## Awat2 – Acyl-CoA wax alcohol acyltransferase 2, Mus musculus

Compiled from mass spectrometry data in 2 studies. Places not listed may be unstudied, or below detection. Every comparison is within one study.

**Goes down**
* peptidisc membrane protein library from liver of mice; high-fat diet with ethanol in drinking water vs untreated: 2x (n=3)
* back skin of adult mice; imiquimod with vehicle gel vs vehicle gel only: 3.7x (n=6)

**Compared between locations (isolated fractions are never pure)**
* Mus musculus membranes; lung vs liver: 2.4x lower (n=3)